== A0A8D1M3L4 Elongation factor 2, Sus scrofa ==

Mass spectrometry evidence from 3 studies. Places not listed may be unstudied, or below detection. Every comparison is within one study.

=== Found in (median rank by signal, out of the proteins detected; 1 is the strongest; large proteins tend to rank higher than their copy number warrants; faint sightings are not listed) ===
small intestine submucosa  no. 48 of 1300 (1 study)
vocal fold  no. 56 of 1600 (1 study)
heart  no. 140 of 1400 (1 study)

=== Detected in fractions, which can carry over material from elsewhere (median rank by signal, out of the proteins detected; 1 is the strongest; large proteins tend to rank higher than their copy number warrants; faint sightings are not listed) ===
oviductal fluid, extracellular vesicles  no. 34 of 180 (1 study)